Title: Drosophila melanogaster anon-WO0140519.73 (CG7953 protein) [Q9V3P4]

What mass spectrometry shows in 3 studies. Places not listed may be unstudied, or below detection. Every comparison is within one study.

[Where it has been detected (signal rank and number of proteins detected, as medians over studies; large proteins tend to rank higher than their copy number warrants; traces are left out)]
larva [rank 1300 of 5100 (2 studies, 550 to 2100)]
prepupa [rank 2200 of 6900 (1 study)]

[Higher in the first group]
whole third instar Drosophila melanogaster larvae | heterozygous tim14 mutation vs mtDNA mutator alone | 3.8-fold (n=4)

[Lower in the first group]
dissected guts of adult male Drosophila melanogaster | P. entomophila infection (6 h) vs uninfected | 20-fold (n=5)
dissected guts of adult male Drosophila melanogaster | P. entomophila infection (16 h) vs uninfected | quantified only in male uninfected (n=5)
dissected guts of adult female Drosophila melanogaster | P. entomophila infection (16 h) vs uninfected | quantified only in female uninfected (n=5)